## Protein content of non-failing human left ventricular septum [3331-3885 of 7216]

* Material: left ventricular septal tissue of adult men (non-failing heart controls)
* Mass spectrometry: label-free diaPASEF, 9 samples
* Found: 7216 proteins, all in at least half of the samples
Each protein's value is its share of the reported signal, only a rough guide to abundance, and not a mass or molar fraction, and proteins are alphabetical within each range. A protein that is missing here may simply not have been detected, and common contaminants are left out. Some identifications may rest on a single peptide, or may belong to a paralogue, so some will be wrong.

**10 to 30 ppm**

| Gene | Protein name |
| --- | --- |
| AARS2 | Alanine--tRNA ligase, mitochondrial |
| AASDHPPT | L-aminoadipate-semialdehyde dehydrogenase-phosphopantetheinyl transferase |
| ABI3 | ABI gene family member 3 |
| ABRACL | Costars family protein ABRACL |
| ACAD10 | Acyl-CoA dehydrogenase family member 10 |
| ACE2 | Angiotensin-converting enzyme 2 |
| ACOX3 | Peroxisomal acyl-coenzyme A oxidase 3 |
| ACYP1 | Acylphosphatase-1 |
| ADAMTS17 | A disintegrin and metalloproteinase with thrombospondin motifs 17 |
| ADAMTSL5 | ADAMTS-like protein 5 |
| ADCY6 | Adenylate cyclase type 6 |
| ADISSP | Adipose-secreted signaling protein |
| AGPS | Alkyldihydroxyacetonephosphate synthase, peroxisomal |
| AIDA | Axin interactor, dorsalization-associated protein |
| AKAP6 | A-kinase anchor protein 6 |
| AKR1B15 | Aldo-keto reductase family 1 member B15 |
| ALDH16A1 | Aldehyde dehydrogenase family 16 member A1 |
| ALDH3B2 | Aldehyde dehydrogenase family 3 member B2 |
| ANG | Angiogenin |
| AOC2 | Amine oxidase [copper-containing] 2 |
| AP1S1 | AP-1 complex subunit sigma-1A |
| APIP | Methylthioribulose-1-phosphate dehydratase |
| APOL1 | Apolipoprotein L1 |
| APP | Amyloid-beta precursor protein |
| ARAF | Serine/threonine-protein kinase A-Raf |
| ARFGEF2 | Brefeldin A-inhibited guanine nucleotide-exchange protein 2 |
| ARHGAP42 | Rho GTPase-activating protein 42 |
| ARHGEF17 | Rho guanine nucleotide exchange factor 17 |
| ARIH1 | E3 ubiquitin-protein ligase ARIH1 |
| ARL2BP | ADP-ribosylation factor-like protein 2-binding protein |
| ARMCX3 | Armadillo repeat-containing X-linked protein 3 |
| ARSA | Arylsulfatase A |
| ART3 | Ecto-ADP-ribosyltransferase 3 |
| ASPSCR1 | Tether containing UBX domain for GLUT4 |
| ATE1 | Arginyl-tRNA--protein transferase 1 |
| ATL3 | Atlastin-3 |
| ATP13A1 | Endoplasmic reticulum transmembrane helix translocase |
| ATP6V0C | V-type proton ATPase 16 kDa proteolipid subunit c |
| ATXN2L | Ataxin-2-like protein |
| ATXN3 | Ataxin-3 |
| BACC1 | BPTF-associated chromatin complex component 1 |
| BCLAF1 | Bcl-2-associated transcription factor 1 |
| BOLA1 | BolA-like protein 1 |
| BOLA3 | BolA-like protein 3 |
| BST1 | ADP-ribosyl cyclase/cyclic ADP-ribose hydrolase 2 |
| BTD | Biotinidase |
| BTF3 | Transcription factor BTF3 |
| BTN2A2 | Butyrophilin subfamily 2 member A2 |
| BZW1 | eIF5-mimic protein 2 |
| C18orf32 | UPF0729 protein C18orf32 |
| C19orf12 | Protein C19orf12 |
| C1QTNF9B | Complement C1q and tumor necrosis factor-related protein 9B |
| C8G | Complement component C8 gamma chain |
| CALCRL | Calcitonin gene-related peptide type 1 receptor |
| CAMK1D | Calcium/calmodulin-dependent protein kinase type 1D |
| CAMK2A | Calcium/calmodulin-dependent protein kinase type II subunit alpha |
| CARM1 | Histone-arginine methyltransferase CARM1 |
| CASK | Peripheral plasma membrane protein CASK |
| CBX5 | Chromobox protein homolog 5 |
| CCDC124 | Coiled-coil domain-containing protein 124 |
| CCDC43 | Coiled-coil domain-containing protein 43 |
| CCDC91 | Coiled-coil domain-containing protein 91 |
| CCDC93 | Coiled-coil domain-containing protein 93 |
| CCDC9B | Coiled-coil domain-containing protein 9B |
| CD46 | Membrane cofactor protein |
| CD74 | HLA class II histocompatibility antigen gamma chain |
| CD9 | CD9 antigen |
| CD99L2 | CD99 antigen-like protein 2 |
| CDC34 | Ubiquitin-conjugating enzyme E2 R1 |
| CDC42BPB | Serine/threonine-protein kinase MRCK beta |
| CDC42EP4 | Cdc42 effector protein 4 |
| CDC5L | Cell division cycle 5-like protein |
| CDIPT | CDP-diacylglycerol--inositol 3-phosphatidyltransferase |
| CDK17 | Cyclin-dependent kinase 17 |
| CEBPZOS | Protein CEBPZOS |
| CEFIP | Cardiac-enriched FHL2-interacting protein |
| CFHR5 | Complement factor H-related protein 5 |
| CHKB | Choline/ethanolamine kinase |
| CHMP1A | Charged multivesicular body protein 1a |
| CHMP6 | Charged multivesicular body protein 6 |
| CIAO1 | Probable cytosolic iron-sulfur protein assembly protein CIAO1 |
| CIAO2B | Cytosolic iron-sulfur assembly component 2B |
| CIAO3 | Cytosolic iron-sulfur assembly component 3 |
| CLCC1 | Chloride channel CLIC-like protein 1 |
| CMPK2 | UMP-CMP kinase 2, mitochondrial |
| CNN2 | Calponin-2 |
| CNOT3 | CCR4-NOT transcription complex subunit 3 |
| CNP | 2',3'-cyclic-nucleotide 3'-phosphodiesterase |
| CNRIP1 | CB1 cannabinoid receptor-interacting protein 1 |
| COBLL1 | Cordon-bleu protein-like 1 |
| COG3 | Conserved oligomeric Golgi complex subunit 3 |
| COL12A1 | Collagen alpha-1(XII) chain |
| COL5A3 | Collagen alpha-3(V) chain |
| COMMD5 | COMM domain-containing protein 5 |
| COX15 | Heme A synthase COX15 |
| COX6A2 | Cytochrome c oxidase subunit 6A2, mitochondrial |
| CPB2 | Carboxypeptidase B2 |
| CPD | Carboxypeptidase D |
| CSNK1A1 | Casein kinase I isoform alpha |
| CSRP2 | Cysteine and glycine-rich protein 2 |
| CTNNBIP1 | Beta-catenin-interacting protein 1 |
| CTSL | Procathepsin L |
| CUTC | Copper homeostasis protein cutC homolog |
| CXADR | Coxsackievirus and adenovirus receptor |
| CYP2J2 | Cytochrome P450 2J2 |
| DCPS | m7GpppX diphosphatase |
| DCUN1D1 | DCN1-like protein 1 |
| DDX21 | Nucleolar RNA helicase 2 |
| DDX46 | Probable ATP-dependent RNA helicase DDX46 |
| DDX60 | Probable ATP-dependent RNA helicase DDX60 |
| DEFA1/DEFA3 | Neutrophil defensin 1 |
| DEK | Protein DEK |
| DENND10 | DENN domain-containing protein 10 |
| DENND4C | DENN domain-containing protein 4C |
| DERA | Deoxyribose-phosphate aldolase |
| DHRS11 | Dehydrogenase/reductase SDR family member 11 |
| DHRS7B | Dehydrogenase/reductase SDR family member 7B |
| DIP2C | Disco-interacting protein 2 homolog C |
| DLC1 | Rho GTPase-activating protein 7 |
| DMAC1 | Distal membrane-arm assembly complex protein 1 |
| DNAH1 | Dynein axonemal heavy chain 1 |
| DNAJC10 | DnaJ homolog subfamily C member 10 |
| DNAJC8 | DnaJ homolog subfamily C member 8 |
| DOCK5 | Dedicator of cytokinesis protein 5 |
| DOCK9 | Dedicator of cytokinesis protein 9 |
| DPH2 | 2-(3-amino-3-carboxypropyl)histidine synthase subunit 2 |
| DPM3 | Dolichol-phosphate mannosyltransferase subunit 3 |
| DPYD | Dihydropyrimidine dehydrogenase [NADP(+)] |
| EBF1 | Transcription factor COE1 |
| EDC4 | Enhancer of mRNA-decapping protein 4 |
| EFHD1 | EF-hand domain-containing protein D1 |
| EHBP1L1 | EH domain-binding protein 1-like protein 1 |
| EIF2B4 | Translation initiation factor eIF2B subunit delta |
| EIF4B | Eukaryotic translation initiation factor 4B |
| EIF4E2 | Eukaryotic translation initiation factor 4E type 2 |
| ELMOD2 | ELMO domain-containing protein 2 |
| EMC2 | ER membrane protein complex subunit 2 |
| EMC3 | ER membrane protein complex subunit 3 |
| EMC8 | ER membrane protein complex subunit 8 |
| ENG | Endoglin |
| ENOSF1 | Mitochondrial enolase superfamily member 1 |
| ENPP4 | Bis(5'-adenosyl)-triphosphatase ENPP4 |
| ENTPD1 | Ectonucleoside triphosphate diphosphohydrolase 1 |
| ENTREP1 | Endosomal transmembrane epsin interactor 1 |
| EOGT | EGF domain-specific O-linked N-acetylglucosamine transferase |
| EPN3 | Epsin-3 |
| ERGIC3 | Endoplasmic reticulum-Golgi intermediate compartment protein 3 |
| EXOC4 | Exocyst complex component 4 |
| FAM114A1 | Protein NOXP20 |
| FAM177A1 | Protein FAM177A1 |
| FAM98C | Protein FAM98C |
| FASN | Fatty acid synthase |
| FBL | rRNA 2'-O-methyltransferase fibrillarin |
| FBP2 | Fructose-1,6-bisphosphatase isozyme 2 |
| FBXL20 | F-box/LRR-repeat protein 20 |
| FBXO22 | F-box only protein 22 |
| FLAD1 | FAD synthase |
| FMC1 | Protein FMC1 homolog |
| FMNL2 | Formin-like protein 2 |
| FN3KRP | Ketosamine-3-kinase |
| FSTL1 | Follistatin-related protein 1 |
| FTL | Ferritin light chain |
| GADD45GIP1 | Large ribosomal subunit protein mL64 |
| GALNS | N-acetylgalactosamine-6-sulfatase |
| GALNT17 | Polypeptide N-acetylgalactosaminyltransferase 17 |
| GALNT2 | Polypeptide N-acetylgalactosaminyltransferase 2 |
| GFM2 | Ribosome-releasing factor 2, mitochondrial |
| GFPT1 | Glutamine--fructose-6-phosphate aminotransferase [isomerizing] 1 |
| GGPS1 | Geranylgeranyl pyrophosphate synthase |
| GIGYF2 | GRB10-interacting GYF protein 2 |
| GIMAP8 | GTPase IMAP family member 8 |
| GM2A | Ganglioside GM2 activator |
| GMFB | Glia maturation factor beta |
| GNAQ | Guanine nucleotide-binding protein G(q) subunit alpha |
| GNB5 | Guanine nucleotide-binding protein subunit beta-5 |
| GNG11 | Guanine nucleotide-binding protein G(I)/G(S)/G(O) subunit gamma-11 |
| GNG2 | Guanine nucleotide-binding protein G(I)/G(S)/G(O) subunit gamma-2 |
| GOLPH3 | Golgi phosphoprotein 3 |
| GOPC | Golgi-associated PDZ and coiled-coil motif-containing protein |
| GORASP2 | Golgi reassembly-stacking protein 2 |
| GRAMD4 | GRAM domain-containing protein 4 |
| GSTM4 | Glutathione S-transferase Mu 4 |
| GTPBP1 | GTP-binding protein 1 |
| H1-5 | Histone H1.5 |
| H2BC20P/H2BC19P | Putative histone H2B type 2-C |
| HDGFL3 | Hepatoma-derived growth factor-related protein 3 |
| HIPK2 | Homeodomain-interacting protein kinase 2 |
| HLA-DPA1 | HLA class II histocompatibility antigen, DP alpha 1 chain |
| HMGCS2 | Hydroxymethylglutaryl-CoA synthase, mitochondrial |
| HMGN4 | High mobility group nucleosome-binding domain-containing protein 4 |
| HNMT | Histamine N-methyltransferase |
| HNRNPLL | Heterogeneous nuclear ribonucleoprotein L-like |
| HOMER1 | Homer protein homolog 1 |
| HS1BP3 | HCLS1-binding protein 3 |
| HSPA6 | Heat shock 70 kDa protein 6 |
| ICA1 | Islet cell autoantigen 1 |
| ICMT | Protein-S-isoprenylcysteine O-methyltransferase |
| IFI16 | Gamma-interferon-inducible protein 16 |
| IGBP1 | Immunoglobulin-binding protein 1 |
| IGF2BP2 | Insulin-like growth factor 2 mRNA-binding protein 2 |
| IGHV1-24 | Immunoglobulin heavy variable 1-24 |
| IGHV1-46 | Immunoglobulin heavy variable 1-46 |
| IGHV2-5 | Immunoglobulin heavy variable 2-5 |
| IGHV3-72 | Immunoglobulin heavy variable 3-72 |
| IGHV4-4 | Immunoglobulin heavy variable 4-4 |
| IGKV1-12/IGKV1D-12 | Immunoglobulin kappa variable 1-12 |
| IGLV1-40 | Immunoglobulin lambda variable 1-40 |
| IGLV1-44 | Immunoglobulin lambda variable 1-44 |
| IGLV2-14 | Immunoglobulin lambda variable 2-14 |
| IGLV2-18 | Immunoglobulin lambda variable 2-18 |
| IGLV2-8 | Immunoglobulin lambda variable 2-8 |
| IGLV3-19 | Immunoglobulin lambda variable 3-19 |
| IGLV4-69 | Immunoglobulin lambda variable 4-69 |
| INPP1 | Inositol polyphosphate 1-phosphatase |
| IPO13 | Importin-13 |
| ISG15 | Ubiquitin-like protein ISG15 |
| ITGA2B | Integrin alpha-IIb |
| ITGB4 | Integrin beta-4 |
| ITIH3 | Inter-alpha-trypsin inhibitor heavy chain H3 |
| ITM2B | Integral membrane protein 2B |
| ITSN1 | Intersectin-1 |
| IWS1 | Protein IWS1 homolog |
| JCHAIN | Immunoglobulin J chain |
| KCNJ8 | ATP-sensitive inward rectifier potassium channel 8 |
| KDSR | 3-ketodihydrosphingosine reductase |
| KIF13A | Kinesin-like protein KIF13A |
| KIF20A | Kinesin-like protein KIF20A |
| KIF21A | Kinesin-like protein KIF21A |
| KLHL7 | Kelch-like protein 7 |
| KLKB1 | Plasma kallikrein |
| KRAS | GTPase KRas |
| KYAT1 | Kynurenine--oxoglutarate transaminase 1 |
| LAMTOR2 | Ragulator complex protein LAMTOR2 |
| LARP4 | La-related protein 4 |
| LGALS9 | Galectin-9 |
| LIAS | Lipoyl synthase, mitochondrial |
| LIN7C | Protein lin-7 homolog C |
| LRCH1 | Leucine-rich repeat and calponin homology domain-containing protein 1 |
| LRRC41 | Leucine-rich repeat-containing protein 41 |
| LRSAM1 | E3 ubiquitin-protein ligase LRSAM1 |
| LSM2 | U6 snRNA-associated Sm-like protein LSm2 |
| LTBP1 | Latent-transforming growth factor beta-binding protein 1 |
| LTF | Lactotransferrin |
| LXN | Latexin |
| LYRM2 | LYR motif-containing protein 2 |
| MAGT1 | Dolichyl-diphosphooligosaccharide--protein glycosyltransferase subunit MAGT1 |
| MAP1LC3B2/MAP1LC3B | Microtubule-associated protein 1 light chain 3 beta 2 |
| MAP2K6 | Dual specificity mitogen-activated protein kinase kinase 6 |
| MAPK8 | Mitogen-activated protein kinase 8 |
| MAPK9 | Mitogen-activated protein kinase 9 |
| MARK1 | Serine/threonine-protein kinase MARK1 |
| MARK2 | Serine/threonine-protein kinase MARK2 |
| MCM2 | DNA replication licensing factor MCM2 |
| MCU | Calcium uniporter protein, mitochondrial |
| MFAP2 | Microfibrillar-associated protein 2 |
| MID1IP1 | Mid1-interacting protein 1 |
| MINDY1 | Ubiquitin carboxyl-terminal hydrolase MINDY-1 |
| MLF2 | Myeloid leukemia factor 2 |
| MMAA | Methylmalonic aciduria type A protein, mitochondrial |
| MMGT1 | ER membrane protein complex subunit 5 |
| MOCS1 | Molybdenum cofactor biosynthesis protein 1 |
| MPRIP | Myosin phosphatase Rho-interacting protein |
| MPZ | Myelin protein P0 |
| MRC2 | C-type mannose receptor 2 |
| MRM3 | rRNA methyltransferase 3, mitochondrial |
| MRPL15 | Large ribosomal subunit protein uL15m |
| MRPL16 | Large ribosomal subunit protein uL16m |
| MRPL18 | Large ribosomal subunit protein uL18m |
| MRPL28 | Large ribosomal subunit protein bL28m |
| MRPL30 | Large ribosomal subunit protein uL30m |
| MRPL35 | Large ribosomal subunit protein bL35m |
| MRPL47 | Large ribosomal subunit protein uL29m |
| MRPL48 | Large ribosomal subunit protein mL48 |
| MRPL58 | Large ribosomal subunit protein mL62 |
| MRPS21 | Small ribosomal subunit protein bS21m |
| MRPS33 | Small ribosomal subunit protein mS33 |
| MTFMT | Methionyl-tRNA formyltransferase, mitochondrial |
| MTPAP | Poly(A) RNA polymerase, mitochondrial |
| MVK | Mevalonate kinase |
| MXRA5 | Matrix-remodeling-associated protein 5 |
| MYCT1 | Myc target protein 1 |
| MYEF2 | Myelin expression factor 2 |
| MYH7B | Myosin-7B |
| MYO1B | Unconventional myosin-Ib |
| MYO1D | Unconventional myosin-Id |
| MYO1E | Unconventional myosin-Ie |
| MYO1F | Unconventional myosin-If |
| NBAS | NBAS subunit of NRZ tethering complex |
| NBEA | Neurobeachin |
| NECTIN2 | Nectin-2 |
| NEDD1 | Protein NEDD1 |
| NEU3 | Sialidase-3 |
| NFKB1 | Nuclear factor NF-kappa-B p105 subunit |
| NIBAN2 | Protein Niban 2 |
| NOP56 | Nucleolar protein 56 |
| NOP58 | Nucleolar protein 58 |
| NQO1 | NAD(P)H dehydrogenase [quinone] 1 |
| NR2C2 | Nuclear receptor subfamily 2 group C member 2 |
| NSUN2 | RNA cytosine C(5)-methyltransferase NSUN2 |
| NTN4 | Netrin-4 |
| NUCB2 | Nucleobindin-2 |
| NUCKS1 | Nuclear ubiquitous casein and cyclin-dependent kinase substrate 1 |
| NUP133 | Nuclear pore complex protein Nup133 |
| NUP214 | Nuclear pore complex protein Nup214 |
| NUP35 | Nucleoporin NUP35 |
| NUP43 | Nucleoporin Nup43 |
| NUP54 | Nucleoporin p54 |
| NUP58 | Nucleoporin p58/p45 |
| NUP62 | Nuclear pore glycoprotein p62 |
| NUP88 | Nuclear pore complex protein Nup88 |
| NXN | Nucleoredoxin |
| ODR4 | Protein odr-4 homolog |
| OLFM1 | Noelin |
| OVCA2 | Esterase OVCA2 |
| PABPC4L | Polyadenylate-binding protein 4-like |
| PACSIN1 | Protein kinase C and casein kinase substrate in neurons protein 1 |
| PBDC1 | Protein PBDC1 |
| PCM1 | Pericentriolar material 1 protein |
| PCNA | Proliferating cell nuclear antigen |
| PDCD4 | Programmed cell death protein 4 |
| PDE4DIP | Myomegalin |
| PDF | Peptide deformylase, mitochondrial |
| PDIA5 | Protein disulfide-isomerase A5 |
| PDLIM4 | PDZ and LIM domain protein 4 |
| PEX19 | Peroxisomal biogenesis factor 19 |
| PGPEP1 | Pyroglutamyl-peptidase 1 |
| PHKG2 | Phosphorylase b kinase gamma catalytic chain, liver/testis isoform |
| PIGS | GPI-anchor transamidase component PIGS |
| PIGT | GPI-anchor transamidase component PIGT |
| PIP5K1A | Phosphatidylinositol 4-phosphate 5-kinase type-1 alpha |
| PIR | Pirin |
| PISD | Phosphatidylserine decarboxylase proenzyme, mitochondrial |
| PKIG | cAMP-dependent protein kinase inhibitor gamma |
| PKP4 | Plakophilin-4 |
| PLA2G15 | Lysosomal phospholipase A and acyltransferase |
| PLA2G4C | Cytosolic phospholipase A2 gamma |
| PLCG1 | 1-phosphatidylinositol 4,5-bisphosphate phosphodiesterase gamma-1 |
| PLEKHA1 | Pleckstrin homology domain-containing family A member 1 |
| PLEKHA2 | Pleckstrin homology domain-containing family A member 2 |
| PLIN2 | Perilipin-2 |
| PLOD3 | Multifunctional procollagen lysine hydroxylase and glycosyltransferase LH3 |
| PLPP1 | Phospholipid phosphatase 1 |
| PLPP3 | Phospholipid phosphatase 3 |
| PLVAP | Plasmalemma vesicle-associated protein |
| PLXDC2 | Plexin domain-containing protein 2 |
| PNPLA6 | Patatin-like phospholipase domain-containing protein 6 |
| POFUT2 | GDP-fucose protein O-fucosyltransferase 2 |
| POLDIP3 | Polymerase delta-interacting protein 3 |
| POLN | DNA polymerase nu |
| PON1 | Serum paraoxonase/arylesterase 1 |
| PPFIA3 | Liprin-alpha-3 |
| PPIE | Peptidyl-prolyl cis-trans isomerase E |
| PPIL3 | Peptidyl-prolyl cis-trans isomerase-like 3 |
| PPM1B | Protein phosphatase 1B |
| PPM1L | Protein phosphatase 1L |
| PPME1 | Protein phosphatase methylesterase 1 |
| PPP1R14B | Protein phosphatase 1 regulatory subunit 14B |
| PPP1R1A | Protein phosphatase 1 regulatory subunit 1A |
| PPP1R1C | Protein phosphatase 1 regulatory subunit 1C |
| PPP1R2 | Protein phosphatase inhibitor 2 |
| PPP1R3B | Protein phosphatase 1 regulatory subunit 3B |
| PPP2R3A | Serine/threonine-protein phosphatase 2A regulatory subunit B'' subunit alpha |
| PPP4C | Serine/threonine-protein phosphatase 4 catalytic subunit |
| PPP6R2 | Serine/threonine-protein phosphatase 6 regulatory subunit 2 |
| PPP6R3 | Serine/threonine-protein phosphatase 6 regulatory subunit 3 |
| PRPF6 | Pre-mRNA-processing factor 6 |
| PRRC2C | Protein PRRC2C |
| PSMB9 | Proteasome subunit beta type-9 |
| PSME3 | Proteasome activator complex subunit 3 |
| PSMG4 | Proteasome assembly chaperone 4 |
| PSPH | Phosphoserine phosphatase |
| PTPN2 | Tyrosine-protein phosphatase non-receptor type 2 |
| PTPRE | Receptor-type tyrosine-protein phosphatase epsilon |
| PTRH2 | Peptidyl-tRNA hydrolase 2, mitochondrial |
| PWP1 | Periodic tryptophan protein 1 homolog |
| Q8IYB0 | Putative uncharacterized protein MGC39545 |
| QNG1 | Queuosine 5'-phosphate N-glycosylase/hydrolase |
| QPRT | Nicotinate-nucleotide pyrophosphorylase [carboxylating] |
| RAB13 | Ras-related protein Rab-13 |
| RAB23 | Ras-related protein Rab-23 |
| RAB35 | Ras-related protein Rab-35 |
| RAB3D | Ras-related protein Rab-3D |
| RAB6D | Ras-related protein Rab-6D |
| RABGAP1 | Rab GTPase-activating protein 1 |
| RABIF | Guanine nucleotide exchange factor MSS4 |
| RAC2 | Ras-related C3 botulinum toxin substrate 2 |
| RACGAP1 | Rac GTPase-activating protein 1 |
| RAP1GDS1 | Rap1 GTPase-GDP dissociation stimulator 1 |
| RARS2 | Probable arginine--tRNA ligase, mitochondrial |
| RASA1 | Ras GTPase-activating protein 1 |
| RBM15 | RNA-binding protein 15 |
| RBM25 | RNA-binding protein 25 |
| RBM6 | RNA-binding protein 6 |
| RBP1 | Retinol-binding protein 1 |
| RCC1 | Regulator of chromosome condensation |
| RELCH | RAB11-binding protein RELCH |
| RER1 | Protein RER1 |
| RFK | Riboflavin kinase |
| RHEB | GTP-binding protein Rheb |
| RHOG | Rho-related GTP-binding protein RhoG |
| RILP | Rab-interacting lysosomal protein |
| RMDN3 | Regulator of microtubule dynamics protein 3 |
| RNF126 | E3 ubiquitin-protein ligase RNF126 |
| RNLS | Renalase |
| RNMT | mRNA cap guanine-N(7) methyltransferase |
| RNPS1 | RNA-binding protein with serine-rich domain 1 |
| RP2 | Protein XRP2 |
| RPE | Ribulose-phosphate 3-epimerase |
| RPL23 | Large ribosomal subunit protein uL14 |
| RPL26L1 | Ribosomal protein uL24-like |
| RPL36 | Large ribosomal subunit protein eL36 |
| RPS15 | Small ribosomal subunit protein uS19 |
| RRM1 | Ribonucleoside-diphosphate reductase large subunit |
| RSC1A1 | Regulatory solute carrier protein family 1 member 1 |
| RUSF1 | RUS family member 1 |
| SAA2 | Serum amyloid A-2 protein |
| SARM1 | NAD(+) hydrolase SARM1 |
| SCAF8 | SR-related and CTD-associated factor 8 |
| SCFD2 | Sec1 family domain-containing protein 2 |
| SCLY | Selenocysteine lyase |
| SCO2 | Protein SCO2 homolog, mitochondrial |
| SCRIB | Protein scribble homolog |
| SCYL1 | N-terminal kinase-like protein |
| SDSL | Serine dehydratase-like |
| SEC11A | Signal peptidase complex catalytic subunit SEC11A |
| SEC16A | Protein transport protein Sec16A |
| SEC24D | Protein transport protein Sec24D |
| SEC31B | Protein transport protein Sec31B |
| SEH1L | Nucleoporin SEH1 |
| SEL1L | Protein sel-1 homolog 1 |
| SELENOF | Selenoprotein F |
| SELENOI | Ethanolaminephosphotransferase 1 |
| SEPHS2 | Selenide, water dikinase 2 |
| SEPTIN4 | Septin-4 |
| SEPTIN6 | Septin-6 |
| SERINC1 | Serine incorporator 1 |
| SERPINA7 | Thyroxine-binding globulin |
| SF1 | Splicing factor 1 |
| SF3A3 | Splicing factor 3A subunit 3 |
| SH2D4A | SH2 domain-containing protein 4A |
| SH3GLB2 | Endophilin-B2 |
| SIK3 | Serine/threonine-protein kinase SIK3 |
| SLC25A10 | Mitochondrial dicarboxylate carrier |
| SLC25A31 | ADP/ATP translocase 4 |
| SLC31A1 | High affinity copper uptake protein 1 |
| SLTM | SAFB-like transcription modulator |
| SMARCA1 | SWI/SNF-related matrix-associated actin-dependent regulator of chromatin subfamily A member 1 |
| SMARCA2 | SWI/SNF-related matrix-associated actin-dependent regulator of chromatin subfamily A member 2 |
| SMIM12 | Small integral membrane protein 12 |
| SNAP91 | Clathrin coat assembly protein AP180 |
| SNAPIN | SNARE-associated protein Snapin |
| SNCB | Beta-synuclein |
| SNRPF | Small nuclear ribonucleoprotein F |
| SNTB1 | Beta-1-syntrophin |
| SON | Protein SON |
| SORD | Sorbitol dehydrogenase |
| SPAG7 | Sperm-associated antigen 7 |
| SPARCL1 | SPARC-like protein 1 |
| SPPL2A | Signal peptide peptidase-like 2A |
| SRRM1 | Serine/arginine repetitive matrix protein 1 |
| SRSF10 | Serine/arginine-rich splicing factor 10 |
| SSR3 | Translocon-associated protein subunit gamma |
| SSU72 | RNA polymerase II subunit A C-terminal domain phosphatase SSU72 |
| STARD10 | START domain-containing protein 10 |
| STAU1 | Double-stranded RNA-binding protein Staufen homolog 1 |
| STIM1 | Stromal interaction molecule 1 |
| STK38 | Serine/threonine-protein kinase 38 |
| STX18 | Syntaxin-18 |
| SUMO1 | Small ubiquitin-related modifier 1 |
| SUMO1P1 | Small ubiquitin-related modifier 5 |
| SUSD2 | Sushi domain-containing protein 2 |
| SVEP1 | Sushi, von Willebrand factor type A, EGF and pentraxin domain-containing protein 1 |
| TAMM41 | Phosphatidate cytidylyltransferase, mitochondrial |
| TAOK3 | Serine/threonine-protein kinase TAO3 |
| TAP2 | Antigen peptide transporter 2 |
| TARS3 | Threonine--tRNA ligase 2, cytoplasmic |
| TBC1D1 | TBC1 domain family member 1 |
| TBC1D13 | TBC1 domain family member 13 |
| TBCE | Tubulin-specific chaperone E |
| TERF2IP | Telomeric repeat-binding factor 2-interacting protein 1 |
| TESC | Calcineurin B homologous protein 3 |
| TFB2M | Dimethyladenosine transferase 2, mitochondrial |
| TFCP2 | Alpha-globin transcription factor CP2 |
| THEM4 | Acyl-coenzyme A thioesterase THEM4 |
| THTPA | Thiamine-triphosphatase |
| THUMPD1 | THUMP domain-containing protein 1 |
| TIMM22 | Mitochondrial import inner membrane translocase subunit Tim22 |
| TMCO1 | Calcium load-activated calcium channel |
| TMED10 | Transmembrane emp24 domain-containing protein 10 |
| TMED8 | Protein TMED8 |
| TMEM177 | Transmembrane protein 177 |
| TMEM182 | Transmembrane protein 182 |
| TMEM186 | Transmembrane protein 186 |
| TMEM192 | Transmembrane protein 192 |
| TMEM263 | Transmembrane protein 263 |
| TMEM41B | Transmembrane protein 41B |
| TMEM87A | Transmembrane protein 87A |
| TMOD2 | Tropomodulin-2 |
| TMUB1 | Transmembrane and ubiquitin-like domain-containing protein 1 |
| TNPO3 | Transportin-3 |
| TNS3 | Tensin-3 |
| TOMM34 | Mitochondrial import receptor subunit TOM34 |
| TOR1AIP2 | Torsin-1A-interacting protein 2 |
| TPRG1L | Tumor protein p63-regulated gene 1-like protein |
| TRA2A | Transformer-2 protein homolog alpha |
| TRAPPC1 | Trafficking protein particle complex subunit 1 |
| TRAPPC6B | Trafficking protein particle complex subunit 6B |
| TRIP12 | E3 ubiquitin-protein ligase TRIP12 |
| TRMT61B | tRNA (adenine(58)-N(1))-methyltransferase, mitochondrial |
| TTC19 | Tetratricopeptide repeat protein 19, mitochondrial |
| TTLL12 | Tubulin--tyrosine ligase-like protein 12 |
| TUBB1 | Tubulin beta-1 chain |
| TUBB2B | Tubulin beta-2B chain |
| UBE2E3/UBE2E2 | Ubiquitin-conjugating enzyme E2 E3 |
| UBE2G1 | Ubiquitin-conjugating enzyme E2 G1 |
| UBE2V2 | Ubiquitin-conjugating enzyme E2 variant 2 |
| UBE2W | Ubiquitin-conjugating enzyme E2 W |
| UBE4B | Ubiquitin conjugation factor E4 B |
| UBLCP1 | Ubiquitin-like domain-containing CTD phosphatase 1 |
| UBR1 | E3 ubiquitin-protein ligase UBR1 |
| UBTF | Nucleolar transcription factor 1 |
| UBXN4 | UBX domain-containing protein 4 |
| UEVLD | Ubiquitin-conjugating enzyme E2 variant 3 |
| UGDH | UDP-glucose 6-dehydrogenase |
| ULK3 | Serine/threonine-protein kinase ULK3 |
| UQCC4 | Ubiquinol-cytochrome c reductase complex assembly factor 4 |
| UQCC5 | Ubiquinol-cytochrome c reductase complex assembly factor 5 |
| USP10 | Ubiquitin carboxyl-terminal hydrolase 10 |
| USP4 | Ubiquitin carboxyl-terminal hydrolase 4 |
| VAMP5 | Vesicle-associated membrane protein 5 |
| VKORC1L1 | Vitamin K epoxide reductase complex subunit 1-like protein 1 |
| VPS11 | Vacuolar protein sorting-associated protein 11 homolog |
| VPS16 | Vacuolar protein sorting-associated protein 16 homolog |
| VPS18 | Vacuolar protein sorting-associated protein 18 homolog |
| VPS26C | Vacuolar protein sorting-associated protein 26C |
| VPS37A | Vacuolar protein sorting-associated protein 37A |
| VPS37C | Vacuolar protein sorting-associated protein 37C |
| VPS51 | Vacuolar protein sorting-associated protein 51 homolog |
| VPS53 | Vacuolar protein sorting-associated protein 53 homolog |
| VSNL1 | Visinin-like protein 1 |
| WASH3P/WASH2P | Putative WAS protein family homolog 3 |
| WASHC2C | WASH complex subunit 2C |
| WASHC3 | WASH complex subunit 3 |
| WDFY4 | WD repeat- and FYVE domain-containing protein 4 |
| WDR48 | WD repeat-containing protein 48 |
| WDR5 | WD repeat-containing protein 5 |
| WRNIP1 | ATPase WRNIP1 |
| XPO4 | Exportin-4 |
| XRN2 | 5'-3' exoribonuclease 2 |
| YIPF5 | Protein YIPF5 |
| YTHDF2 | YTH domain-containing family protein 2 |
| ZC3HAV1L | Zinc finger CCCH-type antiviral protein 1-like |
| ZNF330 | Zinc finger protein 330 |
| ZNF428 | Zinc finger protein 428 |
| ZW10 | Centromere/kinetochore protein zw10 homolog |